# STK16 – Serine/threonine-protein kinase 16, Homo sapiens [O75716]

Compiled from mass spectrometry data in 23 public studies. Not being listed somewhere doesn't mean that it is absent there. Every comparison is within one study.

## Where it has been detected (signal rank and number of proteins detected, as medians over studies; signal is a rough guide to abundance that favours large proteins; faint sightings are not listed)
  iPSC-derived dopaminergic neurons [rank 3700 of 8800 (1 study)]
  jejunal mucosa [rank 4100 of 6400 (1 study)]
  KCNR cells [rank 4800 of 8700 (1 study)]
  MAST109 cells [rank 4900 of 8700 (1 study)]
  Mast97 cells [rank 4900 of 8700 (1 study)]
  jejunal enteroids [rank 4400 of 6700 (1 study)]
  prostate cancer organoids [rank 4600 of 7100 (1 study)]
  MCF7 and T47D cells [rank 5000 of 7400 (1 study)]
  SH-SY5Y cells [rank 5400 of 8600 (2 studies, 5100 to 5600)]
  COR-L24 cells [rank 5600 of 8500 (1 study)]
  LNCaP cells [rank 5800 of 8800 (1 study)]
  iPSC-derived macrophages [rank 5900 of 9100 (1 study)]
  MCF7 cells [rank 5900 of 8900 (1 study)]
  colorectal tumor [rank 6300 of 10000 (1 study)]
  HEK293 cells [rank 6700 of 11000 (1 study)]
  PSN1 cells [rank 6200 of 8900 (1 study)]
  MDA-MB-468 cells [rank 7300 of 11000 (1 study)]
  Merkel cell carcinoma xenograft tumor (Homo sapiens with Mus musculus) [rank 7400 of 11000 (1 study)]

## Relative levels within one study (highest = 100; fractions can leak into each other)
  central nervous system cancer cell lines 100, pancreas cancer cell lines 67, stomach cancer cell lines 67, biliary tract cancer cell lines 66, down to haematopoietic and lymphoid cancer cell lines 37
  T47D cells 100, MDA-MB-157 cells 96, HCC1419 cells 94, HCC1143 cells 70, down to BT-20 cells 40

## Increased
  human HMC3 microglial cells | Torin2 (24 h) vs DMSO | 1.6x (n=3)
  proliferative early-passage human IMR90 lung fibroblasts | Inflachromene (5 days) vs untreated | 2x (n=3)
  human induced pluripotent stem cells differentiated into keratinocytes in culture | day 17 of differentiation vs day 0 | 2.3x (n=5)
  human SH-SY5Y neuroblastoma cells | differentiation for 10 days vs undifferentiated, wild type | 1.7x (n=3)
  PMA-differentiated human THP-1 macrophages | MVA infection (12 h) vs mock-infected (12 h) | 1.6x (n=2)
  PMA-differentiated human THP-1 macrophages | MVA infection with cytosine arabinoside (12 h) vs mock-infected (12 h) | 1.4x (n=2)
  human U251 glioblastoma cells under continuous temozolomide treatment | temozolomide for 6 days vs untreated | 1.6x (n=5)

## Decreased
  human induced pluripotent stem cells 201B7 vs human dermal fibroblasts HDF1388 in culture | iPSC 201B7 vs parental dermal fibroblasts | 3.8x (n=3)
  tissue-engineered human veins | reconditioning with whole blood vs decellularized | 1.4x (n=15)